Gallus gallus LOC107050559 (Fructose-bisphosphate aldolase)

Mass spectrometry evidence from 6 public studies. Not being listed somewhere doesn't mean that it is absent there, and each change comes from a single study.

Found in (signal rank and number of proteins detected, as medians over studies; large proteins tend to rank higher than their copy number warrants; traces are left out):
• breast muscle	#20 of 400 (1 study)
• brain	#160 of 6300 (1 study)
• blood plasma	#100 of 660 (1 study)
• liver	#480 of 5300 (1 study)
• embryonic fibroblasts	#340 of 2300 (1 study)
• DT40 cells	#1200 of 4100 (1 study)